## NADB-LER5 NADB-LER5, Gallus gallus [A0A2Z5EM90]

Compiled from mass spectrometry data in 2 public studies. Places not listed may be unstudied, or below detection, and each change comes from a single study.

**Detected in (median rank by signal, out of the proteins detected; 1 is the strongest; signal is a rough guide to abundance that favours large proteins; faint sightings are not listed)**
* chondrogenic micromass culture: #3400 of 5900 (1 study)

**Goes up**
* day 15 vs day 1 of chondrogenic culture, in chondrogenic micromass cultures from chicken embryonic limb bud chondroprogenitor cells: 2.6x (n=3)
* day 6 vs day 1 of chondrogenic culture, in chondrogenic micromass cultures from chicken embryonic limb bud chondroprogenitor cells: 2.1x (n=3)

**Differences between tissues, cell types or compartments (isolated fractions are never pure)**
* migrasomes (trypsin) vs cell body, in Gallus gallus embryo cells: 2.1x higher (n=2)